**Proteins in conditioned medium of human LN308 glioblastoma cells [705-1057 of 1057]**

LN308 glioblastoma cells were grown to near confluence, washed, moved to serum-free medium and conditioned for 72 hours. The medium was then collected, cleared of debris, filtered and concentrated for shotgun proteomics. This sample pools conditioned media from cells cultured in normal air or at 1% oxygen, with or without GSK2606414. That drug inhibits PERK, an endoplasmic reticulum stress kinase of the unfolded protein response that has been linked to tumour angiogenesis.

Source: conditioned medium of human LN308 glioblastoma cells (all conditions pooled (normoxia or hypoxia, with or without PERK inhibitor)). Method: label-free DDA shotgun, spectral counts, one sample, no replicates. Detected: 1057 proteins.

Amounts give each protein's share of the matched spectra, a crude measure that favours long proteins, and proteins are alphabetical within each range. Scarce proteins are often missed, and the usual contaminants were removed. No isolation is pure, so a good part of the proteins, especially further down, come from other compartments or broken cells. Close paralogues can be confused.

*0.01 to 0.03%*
gene_name	name	usual_location
ABI3BP	Target of Nesh-SH3	secreted
ABLIM1	Actin-binding LIM protein 1	cytoplasm and cytoskeleton
ABRACL	Costars family protein ABRACL	
ACAA2	3-ketoacyl-CoA thiolase, mitochondrial	mitochondrion
ACP1	Low molecular weight phosphotyrosine protein phosphatase	cytoplasm
ACTR2	Actin-related protein 2	cytoplasm and cytoskeleton
ADAM17	Disintegrin and metalloproteinase domain-containing protein 17	cell membrane
ADK	Adenosine kinase	nucleus and cytoplasm
AFDN	Afadin	cell junction and adherens junction
AGA	N(4)-(beta-N-acetylglucosaminyl)-L-asparaginase	lysosome
AGFG1	Arf-GAP domain and FG repeat-containing protein 1	nucleus and cytoplasmic vesicle
AIP	AH receptor-interacting protein	cytoplasm
AKR1A1	Aldo-keto reductase family 1 member A1	cytoplasm and cytosol
ALDH1A3	Retinaldehyde dehydrogenase 3	cytoplasm
ALDH9A1	4-trimethylaminobutyraldehyde dehydrogenase	cytoplasm and cytosol
ALYREF	THO complex subunit 4	nucleus and cytoplasm
ANG	Angiogenin	secreted and nucleus
AP2B1	AP-2 complex subunit beta	cell membrane and membrane
AP2M1	AP-2 complex subunit mu	cell membrane and membrane
APEH	Acylamino-acid-releasing enzyme	cytoplasm
APLP2	Amyloid beta precursor like protein 2	cell membrane and nucleus
ARF1	ADP-ribosylation factor 1	Golgi and synapse
ARMT1	Damage-control phosphatase ARMT1	
ARPC3	Actin-related protein 2/3 complex subunit 3	cytoplasm and cytoskeleton
ARPC5	Actin-related protein 2/3 complex subunit 5	cytoplasm and cytoskeleton
ATP6V1C1	V-type proton ATPase subunit C 1	cytoplasmic vesicle and secretory vesicle
ATP6V1E1	V-type proton ATPase subunit E 1	apical cell membrane and cytoplasmic vesicle
ATP6V1G1	V-type proton ATPase subunit G 1	apical cell membrane
ATXN2L	Ataxin-2-like protein	membrane and cytoplasm
AXL	Tyrosine-protein kinase receptor UFO	cell membrane
B3GAT3	Galactosylgalactosylxylosylprotein 3-beta-glucuronosyltransferase 3	Golgi
B4GALT4	Beta-1,4-galactosyltransferase 4	Golgi and secreted
BCAT1	Branched-chain-amino-acid aminotransferase, cytosolic	cytoplasm
BTF3	Transcription factor BTF3	cytoplasm and nucleus
BUB3	Mitotic checkpoint protein BUB3	nucleus and chromosome
BZW2	eIF5-mimic protein 1	cytoplasm
C4A	Complement C4-A	secreted and synapse
CAPN1	Calpain-1 catalytic subunit	cytoplasm and cell membrane
CARHSP1	Calcium-regulated heat-stable protein 1	cytoplasm and p-body
CASP3	Caspase-3	cytoplasm
CBR3	Carbonyl reductase [NADPH] 3	cytoplasm
CCDC124	Coiled-coil domain-containing protein 124	cytoplasm and cytoskeleton
CD2AP	CD2-associated protein	cytoplasm and cytoskeleton
CD59	CD59 glycoprotein	cell membrane and secreted
CD9	CD9 antigen	cell membrane and membrane
CDH6	Cadherin-6	cell membrane
CEP170	Centrosomal protein of 170 kDa	cytoplasm and cytoskeleton
CHST14	Carbohydrate sulfotransferase 14	Golgi
CIAPIN1	Anamorsin	cytoplasm and nucleus
CKB	Creatine kinase B-type	cytoplasm and cytosol
CLEC3B	Tetranectin	secreted
CLTB	Clathrin light chain B	cytoplasmic vesicle membrane and membrane
CNBP	CCHC-type zinc finger nucleic acid binding protein	nucleus and cytoplasm
CNPY2	Protein canopy homolog 2	endoplasmic reticulum
COCH	Cochlin	secreted and extracellular space
COL15A1	Collagen alpha-1(XV) chain	secreted and extracellular space
COL23A1	Collagen alpha-1(XXIII) chain	cell membrane
COL4A1	Collagen alpha-1(IV) chain	secreted and extracellular space
COPB2	Coatomer subunit beta'	cytoplasm and cytosol
COPS7A	COP9 signalosome complex subunit 7a	cytoplasm and nucleus
COPS8	COP9 signalosome complex subunit 8	cytoplasm and nucleus
COPZ1	Coatomer subunit zeta-1	cytoplasm and Golgi
CORO1B	Coronin-1B	cytoplasm and cytoskeleton
CPNE3	Copine-3	nucleus and cytoplasm
CPQ	Carboxypeptidase Q	endoplasmic reticulum and Golgi
CPSF6	Cleavage and polyadenylation specificity factor subunit 6	nucleus and nucleoplasm
CRK	Adapter molecule crk	cytoplasm and cell membrane
CS	Citrate synthase, mitochondrial	mitochondrion
CSE1L	Exportin-2	cytoplasm and nucleus
CTNNA1	Catenin alpha-1	cytoplasm and cytoskeleton
CTNNB1	Catenin beta-1	cytoplasm and nucleus
CTPS1	CTP synthase 1	cytoplasm and cytosol
CTSL	Procathepsin L	lysosome and apical cell membrane
CYRIB	CYFIP-related Rac1 interactor B	membrane and mitochondrion
CZIB	CXXC motif containing zinc binding protein	
DAB2	Disabled homolog 2	cytoplasm and cytoplasmic vesicle
DBNL	Drebrin-like protein	cytoplasm and cytoskeleton
DCTN2	Dynactin subunit 2	cytoplasm and cytoskeleton
DDAH1	N(G),N(G)-dimethylarginine dimethylaminohydrolase 1	
DDB1	DNA damage-binding protein 1	cytoplasm and nucleus
DDX6	Probable ATP-dependent RNA helicase DDX6	cytoplasm and p-body
DENR	Density-regulated protein	cytoplasm
DLD	Dihydrolipoyl dehydrogenase, mitochondrial	mitochondrion and nucleus
DNAJA1	DnaJ homolog subfamily A member 1	membrane and cytoplasm
DNAJC3	DnaJ homolog subfamily C member 3	endoplasmic reticulum
DNM1L	Dynamin-1-like protein	cytoplasm and cytosol
DNPEP	Aspartyl aminopeptidase	cytoplasm
DR1	Protein Dr1	nucleus
DYNC1I2	Cytoplasmic dynein 1 intermediate chain 2	cytoplasm and cytoskeleton
DYNLL1	Dynein light chain 1, cytoplasmic	cytoplasm and cytoskeleton
DYNLRB1	Dynein light chain roadblock-type 1	cytoplasm and cytoskeleton
ECHDC1	Ethylmalonyl-CoA decarboxylase	cytoplasm and cytosol
ECHS1	Enoyl-CoA hydratase, mitochondrial	mitochondrion
EFHD2	EF-hand domain-containing protein D2	membrane raft
EFNA1	Ephrin-A1	cell membrane and secreted
EIF2S1	Eukaryotic translation initiation factor 2 subunit 1	cytoplasm and stress granule
EIF3A	Eukaryotic translation initiation factor 3 subunit A	cytoplasm
EIF3E	Eukaryotic translation initiation factor 3 subunit E	cytoplasm and nucleus
EIF3I	Eukaryotic translation initiation factor 3 subunit I	cytoplasm
ELOC	Elongin-C	nucleus
EMID1	EMI domain-containing protein 1	secreted and extracellular space
ENO2	Gamma-enolase	cytoplasm and cell membrane
EPDR1	Mammalian ependymin-related protein 1	lysosome and secreted
EPHA2	Ephrin type-A receptor 2	cell membrane and cell projection
EPHB4	Ephrin type-B receptor 4	cell membrane
ERP44	Endoplasmic reticulum resident protein 44	endoplasmic reticulum
FAH	Fumarylacetoacetase	
FEN1	Flap endonuclease 1	nucleus and nucleolus
FERMT2	Fermitin family homolog 2	cytoplasm and cell cortex
FHL3	Four and a half LIM domains protein 3	nucleus and cytoplasm
FSTL3	Follistatin-related protein 3	secreted and nucleus
GBP2	Guanylate-binding protein 2	cytoplasmic vesicle membrane and Golgi
GCNT2	N-acetyllactosaminide beta-1,6-N-acetylglucosaminyl-transferase	Golgi
GGCT	Gamma-glutamylcyclotransferase	
GM2A	Ganglioside GM2 activator	lysosome
GMPS	GMP synthase [glutamine-hydrolyzing]	cytoplasm and cytosol
GNG12	Guanine nucleotide-binding protein G(I)/G(S)/G(O) subunit gamma-12	cell membrane
GNPTG	N-acetylglucosamine-1-phosphotransferase subunit gamma	secreted and Golgi
GOLIM4	Golgi integral membrane protein 4	Golgi and endosome membrane
GOLPH3	Golgi phosphoprotein 3	Golgi and mitochondrion
GRB2	Growth factor receptor-bound protein 2	nucleus and cytoplasm
GRHPR	Glyoxylate reductase/hydroxypyruvate reductase	
GSN	Gelsolin	cytoplasm and cytoskeleton
GSPT1	Eukaryotic peptide chain release factor GTP-binding subunit ERF3A	
GSS	Glutathione synthetase	
H1-5	Histone H1.5	nucleus and chromosome
H2AC21	Histone H2A type 2-B	nucleus and chromosome
H2AZ1	Histone H2A.Z	nucleus and chromosome
H2BC5	Histone H2B type 1-D	nucleus and chromosome
HCFC1	Host cell factor 1	cytoplasm and nucleus
HK1	Hexokinase-1	mitochondrion and cytoplasm
HLA-B	HLA class I histocompatibility antigen, B alpha chain	cell membrane and endoplasmic reticulum
HMBS	Porphobilinogen deaminase	cytoplasm and cytosol
HMGB1	High mobility group protein B1	nucleus and chromosome
HMGB2	High mobility group protein B2	nucleus and chromosome
HMGN3	High mobility group nucleosome-binding domain-containing protein 3	nucleus
HNRNPH3	Heterogeneous nuclear ribonucleoprotein H3	nucleus
HNRNPUL1	Heterogeneous nuclear ribonucleoprotein U-like protein 1	nucleus
HS3ST3A1	Heparan sulfate glucosamine 3-O-sulfotransferase 3A1	Golgi
HSPA4L	Heat shock 70 kDa protein 4L	cytoplasm and nucleus
HYOU1	Hypoxia up-regulated protein 1	endoplasmic reticulum
IAH1	Isoamyl acetate-hydrolyzing esterase 1 homolog	
IARS1	Isoleucine--tRNA ligase, cytoplasmic	cytoplasm and cytosol
IDI1	Isopentenyl-diphosphate Delta-isomerase 1	peroxisome
IL6ST	Interleukin-6 receptor subunit beta	cell membrane and secreted
IMMT	MICOS complex subunit MIC60	mitochondrion
IRGQ	Immunity-related GTPase family Q protein	lysosome and cytoplasmic vesicle
ITM2B	Integral membrane protein 2B	Golgi and cell membrane
JPT1	Jupiter microtubule associated homolog 1	nucleus and cytoplasm
LAMA5	Laminin subunit alpha-5	secreted and extracellular space
LARS1	Leucine--tRNA ligase, cytoplasmic	cytoplasm
LGMN	Legumain	lysosome
LIMA1	LIM domain and actin-binding protein 1	cytoplasm and cell junction
LPP	Lipoma-preferred partner	nucleus and cytoplasm
LRRC59	Leucine-rich repeat-containing protein 59	microsome membrane and endoplasmic reticulum
LRRFIP1	Leucine-rich repeat flightless-interacting protein 1	nucleus and cytoplasm
LSM6	U6 snRNA-associated Sm-like protein LSm6	cytoplasm and nucleus
LSM7	U6 snRNA-associated Sm-like protein LSm7	nucleus
LSM8	U6 snRNA-associated Sm-like protein LSm8	nucleus
LYPLA2	Acyl-protein thioesterase 2	cytoplasm
MAGOH	Protein mago nashi homolog	nucleus and cytoplasm
MAP1LC3B2	Microtubule-associated protein 1 light chain 3 beta 2	cytoplasmic vesicle and autophagosome membrane
MAP2K1	Dual specificity mitogen-activated protein kinase kinase 1	cytoplasm and cytoskeleton
MAP7D1	MAP7 domain-containing protein 1	cytoplasm and cytoskeleton
MARCKSL1	MARCKS-related protein	cytoplasm and cytoskeleton
MATR3	Matrin-3	nucleus
MCTS1	Malignant T-cell-amplified sequence 1	cytoplasm
METAP2	Methionine aminopeptidase 2	cytoplasm
MFAP2	Microfibrillar-associated protein 2	secreted and extracellular space
MFGE8	Lactadherin	membrane and secreted
MIX23	Protein MIX23	
MOB1B	MOB kinase activator 1B	cytoplasm and nucleus
MPRIP	Myosin phosphatase Rho-interacting protein	cytoplasm and cytoskeleton
MRPL12	Large ribosomal subunit protein bL12m	mitochondrion
MVD	Diphosphomevalonate decarboxylase	cytoplasm
NAA50	N-alpha-acetyltransferase 50	cytoplasm and nucleus
NAE1	NEDD8-activating enzyme E1 regulatory subunit	cell membrane
NAPA	Alpha-soluble NSF attachment protein	cell membrane
NASP	Nuclear autoantigenic sperm protein	cytoplasm and nucleus
NAXE	NAD(P)H-hydrate epimerase	mitochondrion and secreted
NCAM1	Neural cell adhesion molecule 1	cell membrane and secreted
NIBAN1	Protein Niban 1	cytoplasm and membrane
NIBAN2	Protein Niban 2	cytoplasm and cytosol
NIT2	Omega-amidase NIT2	cytoplasm
NNMT	Nicotinamide N-methyltransferase	cytoplasm
NOTCH2	Neurogenic locus notch homolog protein 2	cell membrane and nucleus
NPLOC4	Nuclear protein localization protein 4 homolog	cytoplasm and cytosol
NR2C2AP	Nuclear receptor 2C2-associated protein	nucleus
NRP2	Neuropilin-2	membrane and secreted
NT5DC1	5'-nucleotidase domain-containing protein 1	
NUCKS1	Nuclear ubiquitous casein and cyclin-dependent kinase substrate 1	nucleus and chromosome
NUDT9	ADP-ribose pyrophosphatase, mitochondrial	mitochondrion
NUTF2	Nuclear transport factor 2	cytoplasm and cytosol
OSMR	Oncostatin-M-specific receptor subunit beta	membrane
OSTF1	Osteoclast-stimulating factor 1	cytoplasm
OTUD6B	Deubiquitinase OTUD6B	
PABPN1	Polyadenylate-binding protein 2	nucleus and cytoplasm
PAFAH1B1	Platelet-activating factor acetylhydrolase IB subunit beta	cytoplasm and cytoskeleton
PAFAH1B2	Platelet-activating factor acetylhydrolase IB subunit alpha2	cytoplasm
PAK2	Serine/threonine-protein kinase PAK 2	cytoplasm and nucleus
PALLD	Palladin	cytoplasm and cytoskeleton
PCDH17	Protocadherin-17	cell membrane
PCNP	PEST proteolytic signal-containing nuclear protein	nucleus
PDGFRB	Platelet-derived growth factor receptor beta	cell membrane and cytoplasmic vesicle
PDS5A	Sister chromatid cohesion protein PDS5 homolog A	nucleus
PDXK	Pyridoxal kinase	cytoplasm and cytosol
PEA15	Astrocytic phosphoprotein PEA-15	cytoplasm
PFDN4	Prefoldin subunit 4	nucleus and cytoplasm
PFKM	ATP-dependent 6-phosphofructokinase, muscle type	cytoplasm
PHF5A	PHD finger-like domain-containing protein 5A	nucleus
PIN4	Peptidyl-prolyl cis-trans isomerase NIMA-interacting 4	nucleus and nucleolus
PIP4K2C	Phosphatidylinositol 5-phosphate 4-kinase type-2 gamma	endoplasmic reticulum and cytoplasm
PLD3	5'-3' exonuclease PLD3	endoplasmic reticulum and lysosome
PLPBP	Pyridoxal phosphate homeostasis protein	
PNP	Purine nucleoside phosphorylase	cytoplasm
PNPO	Pyridoxine-5'-phosphate oxidase	
PPIE	Peptidyl-prolyl cis-trans isomerase E	nucleus
PPIF	Peptidyl-prolyl cis-trans isomerase F, mitochondrial	mitochondrion
PPIH	Peptidyl-prolyl cis-trans isomerase H	nucleus and cytoplasm
PPP1CC	Serine/threonine-protein phosphatase PP1-gamma catalytic subunit	cytoplasm and nucleus
PPP1R12A	Protein phosphatase 1 regulatory subunit 12A	cytoplasm and cytoskeleton
PPP1R8	Nuclear inhibitor of protein phosphatase 1	nucleus and cytoplasm
PPP2CA	Serine/threonine-protein phosphatase 2A catalytic subunit alpha isoform	cytoplasm and nucleus
PPP5C	Serine/threonine-protein phosphatase 5	nucleus and cytoplasm
PRDX3	Thioredoxin-dependent peroxide reductase, mitochondrial	mitochondrion and cytoplasm
PREP	Prolyl endopeptidase	cytoplasm
PRKACA	cAMP-dependent protein kinase catalytic subunit alpha	cytoplasm and cell membrane
PRKAR1A	cAMP-dependent protein kinase type I-alpha regulatory subunit	cell membrane
PRMT5	Protein arginine N-methyltransferase 5	cytoplasm and nucleus
PRPF19	Pre-mRNA-processing factor 19	nucleus and nucleoplasm
PRPS1	Ribose-phosphate pyrophosphokinase 1	
PRRC2C	Protein PRRC2C	cytoplasm and stress granule
PSMA3	Proteasome subunit alpha type-3	cytoplasm and nucleus
PSMA4	Proteasome subunit alpha type-4	cytoplasm and nucleus
PSMC2	26S proteasome regulatory subunit 7	cytoplasm
PSMC3	26S proteasome regulatory subunit 6A	cytoplasm and nucleus
PSMD10	26S proteasome non-ATPase regulatory subunit 10	cytoplasm and nucleus
PSMD13	26S proteasome non-ATPase regulatory subunit 13	
PSMD5	26S proteasome non-ATPase regulatory subunit 5	
PTGES3	Prostaglandin E synthase 3	cytoplasm
PTK7	Inactive tyrosine-protein kinase 7	membrane and cell junction
PTPA	Serine/threonine-protein phosphatase 2A activator	cytoplasm and nucleus
PVR	Poliovirus receptor	cell membrane and secreted
RAB5C	Ras-related protein Rab-5C	cell membrane and early endosome membrane
RAB8A	Ras-related protein Rab-8A	cell membrane and Golgi
RAP1GDS1	Rap1 GTPase-GDP dissociation stimulator 1	cytoplasm and cytosol
RBM3	RNA-binding protein 3	nucleus and cytoplasm
RBM8A	RNA-binding protein 8A	nucleus and cytoplasm
RCC1	Regulator of chromosome condensation	nucleus and chromosome
REXO2	Oligoribonuclease, mitochondrial	mitochondrion and cytoplasm
RO60	RNA-binding protein RO60	cytoplasm
RPA2	Replication protein A 32 kDa subunit	nucleus and pml body
RPL10L	Ribosomal protein uL16-like	cytoplasm
RPL11	Large ribosomal subunit protein uL5	nucleus and nucleolus
RPL13A	Large ribosomal subunit protein uL13	cytoplasm
RPL17	Large ribosomal subunit protein uL22	cytoplasm
RPL18A	Large ribosomal subunit protein eL20	cytoplasm
RPL24	Large ribosomal subunit protein eL24	cytoplasm
RPL28	Large ribosomal subunit protein eL28	cytoplasm
RPL29	Large ribosomal subunit protein eL29	cytoplasm
RPL3	Large ribosomal subunit protein uL3	nucleus and nucleolus
RPL31	Large ribosomal subunit protein eL31	cytoplasm
RPL32	Large ribosomal subunit protein eL32	cytoplasm
RPL35	Large ribosomal subunit protein uL29	cytoplasm
RPL35A	Large ribosomal subunit protein eL33	cytoplasm
RPL7	Large ribosomal subunit protein uL30	cytoplasm
RPL8	Large ribosomal subunit protein uL2	cytoplasm
RPRD2	Regulation of nuclear pre-mRNA domain-containing protein 2	
RPS17	Small ribosomal subunit protein eS17	cytoplasm and nucleus
RPS25	Small ribosomal subunit protein eS25	cytoplasm
RPS27	Small ribosomal subunit protein eS27	cytoplasm and nucleus
RPS5	Small ribosomal subunit protein uS7	cytoplasm and nucleus
RPS6	Small ribosomal subunit protein eS6	cytoplasm and nucleus
RSU1	Ras suppressor protein 1	
RTCB	RNA-splicing ligase RtcB homolog	nucleus and cytoplasm
RUVBL2	RuvB-like 2	nucleus and nucleoplasm
S100A16	Protein S100-A16	nucleus and nucleolus
S100A4	Protein S100-A4	secreted and nucleus
SAFB	Scaffold attachment factor B1	nucleus
SCFD1	Sec1 family domain-containing protein 1	cytoplasm and endoplasmic reticulum
SEC23A	Protein transport protein Sec23A	cytoplasmic vesicle and copii-coated vesicle membrane
SEC24C	Protein transport protein Sec24C	cytoplasmic vesicle and copii-coated vesicle membrane
SEPHS1	Selenide, water dikinase 1	cell membrane and nucleus
SERPINB6	Serpin B6	cytoplasm
SERPINI1	Neuroserpin	secreted and cytoplasmic vesicle
SF3A1	Splicing factor 3A subunit 1	nucleus
SF3B1	Splicing factor 3B subunit 1	nucleus
SF3B4	Splicing factor 3B subunit 4	nucleus
SF3B5	Splicing factor 3B subunit 5	nucleus
SFRP1	Secreted frizzled-related protein 1	secreted
SFRP4	Secreted frizzled-related protein 4	secreted
SH3GL1	Endophilin-A2	cytoplasm and early endosome membrane
SH3KBP1	SH3 domain-containing kinase-binding protein 1	cytoplasm and cytoskeleton
SHMT1	Serine hydroxymethyltransferase, cytosolic	cytoplasm
SIAE	Sialate O-acetylesterase	lysosome and cytoplasm
SMPD1	Sphingomyelin phosphodiesterase	lysosome and lipid droplet
SNRPD1	Small nuclear ribonucleoprotein Sm D1	cytoplasm and cytosol
SNX27	Sorting nexin-27	early endosome membrane and cytoplasm
SPP1	Osteopontin	secreted
SQSTM1	Sequestosome-1	cytoplasmic vesicle and autophagosome
SRM	Spermidine synthase	
SRSF1	Serine/arginine-rich splicing factor 1	cytoplasm and nucleus
SRSF3	Serine/arginine-rich splicing factor 3	nucleus and cytoplasm
SRXN1	Sulfiredoxin-1	cytoplasm
SSBP1	Single-stranded DNA-binding protein, mitochondrial	mitochondrion
STRAP	Serine-threonine kinase receptor-associated protein	cytoplasm and nucleus
STX7	Syntaxin-7	early endosome membrane
SUMO1	Small ubiquitin-related modifier 1	nucleus and cytoplasm
SWAP70	Switch-associated protein 70	cytoplasm and cell membrane
SYAP1	Synapse-associated protein 1	cytoplasm and perinuclear region
TARDBP	TAR DNA-binding protein 43	nucleus and cytoplasm
TBCE	Tubulin-specific chaperone E	cytoplasm and cytoskeleton
TCEAL3	Transcription elongation factor A protein-like 3	nucleus
TFF3	Trefoil factor 3	secreted and extracellular space
TFPI	Tissue factor pathway inhibitor	secreted and microsome membrane
TGFBR3	Transforming growth factor beta receptor type 3	cell membrane and secreted
TGOLN2	Trans-Golgi network integral membrane protein 2	cell membrane and Golgi
THOP1	Thimet oligopeptidase	cytoplasm
TIAL1	Nucleolysin TIAR	nucleus and cytoplasm
TIMM8A	Mitochondrial import inner membrane translocase subunit Tim8 A	mitochondrion
TIPRL	TIP41-like protein	cytoplasm
TJP1	Tight junction protein 1	cell membrane and cell junction
TMA7	Translation machinery-associated protein 7	
TMOD3	Tropomodulin-3	cytoplasm and cytoskeleton
TP53BP1	TP53-binding protein 1	nucleus and chromosome
TPBG	Trophoblast glycoprotein	cell membrane
TPD52	Tumor protein D52	
TPP1	Tripeptidyl-peptidase 1	lysosome and melanosome
TPP2	Tripeptidyl-peptidase 2	cytoplasm and nucleus
TPST1	Protein-tyrosine sulfotransferase 1	Golgi
TRIM28	Transcription intermediary factor 1-beta	nucleus
TSN	Translin	cytoplasm and nucleus
TSNAX	Translin-associated protein X	cytoplasm and perinuclear region
TUBB4B	Tubulin beta-4B chain	cytoplasm and cytoskeleton
TWSG1	Twisted gastrulation protein homolog 1	secreted
TXLNA	Alpha-taxilin	
TXNDC5	Thioredoxin domain-containing protein 5	endoplasmic reticulum
TXNL1	Thioredoxin-like protein 1	cytoplasm and nucleus
UBE2I	SUMO-conjugating enzyme UBC9	nucleus and cytoplasm
UBL4A	Ubiquitin-like protein 4A	cytoplasm and cytosol
UBXN1	UBX domain-containing protein 1	cytoplasm
UFD1	Ubiquitin recognition factor in ER-associated degradation protein 1	nucleus and cytoplasm
UFM1	Ubiquitin-fold modifier 1	nucleus and cytoplasm
ULBP2	UL16-binding protein 2	cell membrane and endoplasmic reticulum
UPF1	Regulator of nonsense transcripts 1	cytoplasm and p-body
UQCRH	Cytochrome b-c1 complex subunit 6, mitochondrial	mitochondrion
VAPA	Vesicle-associated membrane protein-associated protein A	endoplasmic reticulum and cell membrane
VAPB	Vesicle-associated membrane protein-associated protein B/C	endoplasmic reticulum
VARS1	Valine--tRNA ligase	
VPS29	Vacuolar protein sorting-associated protein 29	cytoplasm and membrane
VWA5A	von Willebrand factor A domain-containing protein 5A	
WDR77	Methylosome protein WDR77	nucleus and cytoplasm
XPNPEP1	Xaa-Pro aminopeptidase 1	cytoplasm and cytosol